# fld-1 TLC domain-containing protein fld-1, Caenorhabditis elegans

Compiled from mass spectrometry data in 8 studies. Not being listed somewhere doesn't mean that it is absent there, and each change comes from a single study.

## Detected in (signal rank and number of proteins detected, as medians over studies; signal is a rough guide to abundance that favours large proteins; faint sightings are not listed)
whole organism; no. 2000 of 5100 (3 studies, 1200 to 2000)
whole body; no. 2600 of 5800 (2 studies, 1600 to 3600)
whole animal; no. 3300 of 6000 (1 study)

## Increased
polysome fraction of Caenorhabditis elegans | GCN1 mutant vs wild type, young | 2.7x (n=3)
insoluble protein aggregates from Caenorhabditis elegans | day 6 vs day 0, wild type | 5x (n=3)
whole Caenorhabditis elegans worms | ufd-3 mutant vs wild type | 1.7x (n=3)
whole adult Caenorhabditis elegans worms fed E. coli HT115 | adult day 12 vs adult day 2, both control RNAi | 2.1x (n=5)